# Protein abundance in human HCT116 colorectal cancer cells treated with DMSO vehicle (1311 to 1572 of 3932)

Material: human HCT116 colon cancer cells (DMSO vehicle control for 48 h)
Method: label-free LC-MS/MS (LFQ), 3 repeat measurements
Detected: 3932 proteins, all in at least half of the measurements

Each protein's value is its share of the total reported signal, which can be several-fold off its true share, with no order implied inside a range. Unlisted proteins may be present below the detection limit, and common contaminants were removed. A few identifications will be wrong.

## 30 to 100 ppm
AAAS (Aladin); ABHD14B (Putative protein-lysine deacylase ABHD14B); ACAT2 (Acetyl-CoA acetyltransferase, cytosolic); ACOT9 (Acyl-coenzyme A thioesterase 9, mitochondrial); ADNP (Activity-dependent neuroprotector homeobox protein); ADRM1 (Proteasomal ubiquitin receptor ADRM1); AGL (Glycogen debranching enzyme); AIP (AH receptor-interacting protein); AK3 (GTP:AMP phosphotransferase AK3, mitochondrial); AK4 (Adenylate kinase 4, mitochondrial); ARHGAP1 (Rho GTPase-activating protein 1); ARL1 (ADP-ribosylation factor-like protein 1); ARL3 (ADP-ribosylation factor-like protein 3); ARPC4 (Actin-related protein 2/3 complex subunit 4); ATP2B1 (Plasma membrane calcium-transporting ATPase 1); ATP5F1EP2/ATP5F1E (ATP synthase subunit epsilon-like protein, mitochondrial); ATP5MF (ATP synthase F(0) complex subunit f, mitochondrial); ATP6V1C1 (V-type proton ATPase subunit C 1); B2M (Beta-2-microglobulin); BAIAP2 (BAR/IMD domain-containing adapter protein 2); CARHSP1 (Calcium-regulated heat-stable protein 1); CARM1 (Histone-arginine methyltransferase CARM1); CAVIN1 (Caveolae-associated protein 1); CCAR1 (Cell division cycle and apoptosis regulator protein 1); CCDC6 (Coiled-coil domain-containing protein 6); CD2AP (CD2-associated protein); CDK11B/CDK11A (Cyclin-dependent kinase 11B); CEBPZ (CCAAT/enhancer-binding protein zeta).
CHCHD2/CHCHD2P9 (Coiled-coil-helix-coiled-coil-helix domain-containing protein 2); CHMP4B (Charged multivesicular body protein 4b); CMBL (Carboxymethylenebutenolidase homolog); CNP (2',3'-cyclic-nucleotide 3'-phosphodiesterase); COPS3 (COP9 signalosome complex subunit 3); CPT1A (Carnitine O-palmitoyltransferase 1, liver isoform); CRK (Adapter molecule crk); CSNK2A2 (Casein kinase II subunit alpha'); CSTF2 (Cleavage stimulation factor subunit 2); CTBP2 (C-terminal-binding protein 2); DAP3 (Small ribosomal subunit protein mS29); DDX27 (Probable ATP-dependent RNA helicase DDX27); DFFA (DNA fragmentation factor subunit alpha); DNPEP (Aspartyl aminopeptidase); DNTTIP2 (Deoxynucleotidyltransferase terminal-interacting protein 2); DPY30 (Protein dpy-30 homolog); DYNC1I2 (Cytoplasmic dynein 1 intermediate chain 2); DYNLL2 (Dynein light chain 2, cytoplasmic); EDF1 (Endothelial differentiation-related factor 1); EEA1 (Early endosome antigen 1); EGFR (Epidermal growth factor receptor); EIF3J (Eukaryotic translation initiation factor 3 subunit J); EIF4A2 (Eukaryotic initiation factor 4A-II); EMG1 (Ribosomal RNA small subunit methyltransferase NEP1); EML2 (Echinoderm microtubule-associated protein-like 2); ENOPH1 (Enolase-phosphatase E1); ERLIN2 (Erlin-2); ESRP1 (Epithelial splicing regulatory protein 1).
EXOSC10 (Exosome complex component 10); FAM162A (Protein FAM162A); FAM98B (Protein FAM98B); GAPVD1 (GTPase-activating protein and VPS9 domain-containing protein 1); GAR1 (H/ACA ribonucleoprotein complex subunit 1); GBF1 (Golgi-specific brefeldin A-resistance guanine nucleotide exchange factor 1); GET3 (ATPase GET3); GFUS (GDP-L-fucose synthase); GGH (Gamma-glutamyl hydrolase); GIT1 (ARF GTPase-activating protein GIT1); GLS (Glutaminase kidney isoform, mitochondrial); GNA11 (Guanine nucleotide-binding protein subunit alpha-11); GNAI1 (Guanine nucleotide-binding protein G(i) subunit alpha-1); GOLGB1 (Golgin subfamily B member 1); GPS1 (COP9 signalosome complex subunit 1); GRWD1 (Glutamate-rich WD repeat-containing protein 1); GSTK1 (Glutathione S-transferase kappa 1); GTF2F1 (General transcription factor IIF subunit 1); GTF2H2C/GTF2H2 (General transcription factor IIH subunit 2-like protein); HACD3 (Very-long-chain (3R)-3-hydroxyacyl-CoA dehydratase 3); HBS1L (HBS1-like protein); HDAC2 (Histone deacetylase 2); HDGFL2 (Hepatoma-derived growth factor-related protein 2); HECTD1 (E3 ubiquitin-protein ligase HECTD1); HEXIM1 (Protein HEXIM1); HGS (Hepatocyte growth factor-regulated tyrosine kinase substrate); HIBCH (3-hydroxyisobutyryl-CoA hydrolase, mitochondrial); HM13 (Signal peptide peptidase).
HMGA2 (High mobility group protein HMGI-C); HNRNPH2 (Heterogeneous nuclear ribonucleoprotein H2); HNRNPLL (Heterogeneous nuclear ribonucleoprotein L-like); HSBP1 (Heat shock factor-binding protein 1); HTATSF1 (17S U2 SnRNP complex component HTATSF1); IK (Protein Red); IL18 (Interleukin-18); ILKAP (Integrin-linked kinase-associated serine/threonine phosphatase 2C); IMPA1 (Inositol monophosphatase 1); ISOC1 (Isochorismatase domain-containing protein 1); KPNA4 (Importin subunit alpha-3); KPNA6 (Importin subunit alpha-7); LBR (Delta(14)-sterol reductase LBR); LHPP (Phospholysine phosphohistidine inorganic pyrophosphate phosphatase); LIG1 (DNA ligase 1); LMAN2 (Vesicular integral-membrane protein VIP36); LSR (Lipolysis-stimulated lipoprotein receptor); LYPLA2 (Acyl-protein thioesterase 2); M6PR (Cation-dependent mannose-6-phosphate receptor); MAD2L1 (Mitotic spindle assembly checkpoint protein MAD2A); MARCKS (Myristoylated alanine-rich C-kinase substrate); MCTS1 (Malignant T-cell-amplified sequence 1); MESD (LRP chaperone MESD); MPST (3-mercaptopyruvate sulfurtransferase); MRPL11 (Large ribosomal subunit protein uL11m); MRPL45 (Large ribosomal subunit protein mL45); MRPS18B (Small ribosomal subunit protein mS40); MRPS22 (Small ribosomal subunit protein mS22).
MRPS34 (Small ribosomal subunit protein mS34); MT-CO3 (Cytochrome c oxidase subunit 3); MTA1 (Metastasis-associated protein MTA1); MYG1 (MYG1 exonuclease); NAE1 (NEDD8-activating enzyme E1 regulatory subunit); NAPRT (Nicotinate phosphoribosyltransferase); NAXE (NAD(P)H-hydrate epimerase); NDUFA5 (NADH dehydrogenase [ubiquinone] 1 alpha subcomplex subunit 5); NDUFAB1 (Acyl carrier protein, mitochondrial); NDUFB10 (NADH dehydrogenase [ubiquinone] 1 beta subcomplex subunit 10); NDUFS5 (NADH dehydrogenase [ubiquinone] iron-sulfur protein 5); NDUFS6 (NADH dehydrogenase [ubiquinone] iron-sulfur protein 6, mitochondrial); NFKB2 (Nuclear factor NF-kappa-B p100 subunit); NIPSNAP1 (Protein NipSnap homolog 1); NLN (Neurolysin, mitochondrial); NMD3 (60S ribosomal export protein NMD3); NOC3L (Nucleolar complex protein 3 homolog); NOP14 (Nucleolar protein 14); NOSIP (Nitric oxide synthase-interacting protein); NRDC (Nardilysin); NUP153 (Nuclear pore complex protein Nup153); NUP214 (Nuclear pore complex protein Nup214); NUP62 (Nuclear pore glycoprotein p62); NXF1 (Nuclear RNA export factor 1); NXN (Nucleoredoxin); OCIAD1 (OCIA domain-containing protein 1); OPA1 (Dynamin-like GTPase OPA1, mitochondrial); OSBP (Oxysterol-binding protein 1).
OXCT1 (Succinyl-CoA:3-ketoacid coenzyme A transferase 1, mitochondrial); OXSR1 (Serine/threonine-protein kinase OSR1); PACSIN2 (Protein kinase C and casein kinase substrate in neurons protein 2); PAIP1 (Polyadenylate-binding protein-interacting protein 1); PCNP (PEST proteolytic signal-containing nuclear protein); PDCD6 (Programmed cell death protein 6); PDXK (Pyridoxal kinase); PEPD (Xaa-Pro dipeptidase); PFDN6 (Prefoldin subunit 6); PGP (Glycerol-3-phosphate phosphatase); PLOD1 (Procollagen-lysine,2-oxoglutarate 5-dioxygenase 1); PLRG1 (Pleiotropic regulator 1); PLXNB2 (Plexin-B2); POLA1 (DNA polymerase alpha catalytic subunit); POLR1C (DNA-directed RNA polymerases I and III subunit RPAC1); POLR2A (DNA-directed RNA polymerase II subunit RPB1); POLR2H (DNA-directed RNA polymerases I, II, and III subunit RPABC3); PPIH (Peptidyl-prolyl cis-trans isomerase H); PPL (Periplakin); PPP1CB (Serine/threonine-protein phosphatase PP1-beta catalytic subunit); PPP1R7 (Protein phosphatase 1 regulatory subunit 7); PPP3R1 (Calcineurin subunit B type 1); PPP5C (Serine/threonine-protein phosphatase 5); PRKACB (cAMP-dependent protein kinase catalytic subunit beta); PRKAR2A (cAMP-dependent protein kinase type II-alpha regulatory subunit); PRPF3 (U4/U6 small nuclear ribonucleoprotein Prp3); PRPF31 (U4/U6 small nuclear ribonucleoprotein Prp31); PRPS1 (Ribose-phosphate pyrophosphokinase 1).
PSMD9 (26S proteasome non-ATPase regulatory subunit 9); PTCD3 (Small ribosomal subunit protein mS39); PTGES2 (Prostaglandin E synthase 2); PTPN1 (Tyrosine-protein phosphatase non-receptor type 1); PTRH2 (Peptidyl-tRNA hydrolase 2, mitochondrial); PUM3 (Pumilio homolog 3); PUS7 (Pseudouridylate synthase 7 homolog); PWP2 (Periodic tryptophan protein 2 homolog); PXN (Paxillin); RAB8A (Ras-related protein Rab-8A); RAD23A (UV excision repair protein RAD23 homolog A); RAP1GDS1 (Rap1 GTPase-GDP dissociation stimulator 1); RBM12 (RNA-binding protein 12); RBM28 (RNA-binding protein 28); REEP5 (Receptor expression-enhancing protein 5); RFC3 (Replication factor C subunit 3); RHOG (Rho-related GTP-binding protein RhoG); RLIG1 (RNA ligase 1); RNPS1 (RNA-binding protein with serine-rich domain 1); RPF2 (Ribosome production factor 2 homolog); RPL39P5/RPL39 (Putative ribosomal protein eL39-like 5); RRP1B (Ribosomal RNA processing protein 1 homolog B); S100A14 (Protein S100-A14); SAMM50 (Sorting and assembly machinery component 50 homolog); SCRN1 (Secernin-1); SEC13 (Protein SEC13 homolog); SEC61B (Protein transport protein Sec61 subunit beta); SERPINB5 (Serpin B5).
SF3B6 (Splicing factor 3B subunit 6); SGPL1 (Sphingosine-1-phosphate lyase 1); SH3BGRL (Adapter SH3BGRL); SH3GL1 (Endophilin-A2); SHMT1 (Serine hydroxymethyltransferase, cytosolic); SHROOM3 (Protein Shroom3); SLC12A2 (Solute carrier family 12 member 2); SLC25A24 (Mitochondrial adenyl nucleotide antiporter SLC25A24); SLK (STE20-like serine/threonine-protein kinase); SMARCC2 (SWI/SNF complex subunit SMARCC2); SMARCE1 (SWI/SNF-related matrix-associated actin-dependent regulator of chromatin subfamily E member 1); SMCHD1 (Structural maintenance of chromosomes flexible hinge domain-containing protein 1); SNX1 (Sorting nexin-1); SNX2 (Sorting nexin-2); SNX3 (Sorting nexin-3); SNX5 (Sorting nexin-5); SNX6 (Sorting nexin-6); SPCS2 (Signal peptidase complex subunit 2); SRI (Sorcin); SRP54 (Signal recognition particle subunit SRP54); SRPK1 (SRSF protein kinase 1); SRPRA (Signal recognition particle receptor subunit alpha); SRSF11 (Serine/arginine-rich splicing factor 11); SRSF5 (Serine/arginine-rich splicing factor 5); STAT3 (Signal transducer and activator of transcription 3); STT3B (Dolichyl-diphosphooligosaccharide--protein glycosyltransferase subunit STT3B); STUB1 (E3 ubiquitin-protein ligase CHIP); STXBP2 (Syntaxin-binding protein 2).
SUCLA2 (Succinate--CoA ligase [ADP-forming] subunit beta, mitochondrial); SUPT6H (Transcription elongation factor SPT6); SYMPK (Symplekin); TAGLN (Transgelin); TBCD (Tubulin-specific chaperone D); TBL1XR1 (F-box-like/WD repeat-containing protein TBL1XR1); TBRG4 (FAST kinase domain-containing protein 4); TM9SF2 (Transmembrane 9 superfamily member 2); TMA7 (Translation machinery-associated protein 7); TMED9 (Transmembrane emp24 domain-containing protein 9); TMEM33 (Transmembrane protein 33); TMX1 (Thioredoxin-related transmembrane protein 1); TOR1AIP1 (Torsin-1A-interacting protein 1); TPP1 (Tripeptidyl-peptidase 1); TPP2 (Tripeptidyl-peptidase 2); TRA2A (Transformer-2 protein homolog alpha); TRIP10 (Cdc42-interacting protein 4); TSNAX (Translin-associated protein X); TUBG1/TUBG2 (Tubulin gamma-1 chain); UBE2Z (Ubiquitin-conjugating enzyme E2 Z); USP11 (Ubiquitin carboxyl-terminal hydrolase 11); USP9X (Ubiquitin carboxyl-terminal hydrolase 9X); VAMP3 (Vesicle-associated membrane protein 3); VASP (Vasodilator-stimulated phosphoprotein); VPS16 (Vacuolar protein sorting-associated protein 16 homolog); VPS26A (Vacuolar protein sorting-associated protein 26A); VPS29 (Vacuolar protein sorting-associated protein 29); VPS4B (Vacuolar protein sorting-associated protein 4B).
VRK1 (Serine/threonine-protein kinase VRK1); VTA1 (Vacuolar protein sorting-associated protein VTA1 homolog); WDR5 (WD repeat-containing protein 5); WDR64 (WD repeat-containing protein 64); WDR75 (WD repeat-containing protein 75); YTHDF3 (YTH domain-containing family protein 3); ZC3HAV1 (Zinc finger CCCH-type antiviral protein 1); ZFR (Zinc finger RNA-binding protein); ZNF207 (BUB3-interacting and GLEBS motif-containing protein ZNF207); ZNF638 (Zinc finger protein 638).